## Putative GTP-binding protein (C4B63_12g253), Trypanosoma cruzi

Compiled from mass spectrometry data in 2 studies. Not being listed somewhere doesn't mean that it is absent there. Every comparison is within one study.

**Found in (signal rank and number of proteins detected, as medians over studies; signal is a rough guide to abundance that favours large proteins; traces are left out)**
- cultured cells (Trypanosoma cruzi with Rattus norvegicus) | rank 770 of 3100 (1 study)
- cultured cells | rank 1200 of 3200 (1 study)
- trypomastigotes | rank 1000 of 2300 (1 study)

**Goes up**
- Trypanosoma cruzi Sylvio X10 amastigotes purified from infected H9-C2 cardiomyocyte cultures vs Trypanosoma cruzi Sylvio X10 epimastigotes from axenic culture; amastigotes vs epimastigotes: 1.7x (n=4)

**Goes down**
- Trypanosoma cruzi Sylvio X10 cell culture-derived trypomastigotes from infected H9-C2 cardiomyocyte cultures vs Trypanosoma cruzi Sylvio X10 epimastigotes from axenic culture; cell-derived trypomastigotes vs epimastigotes: 1.5x (n=4)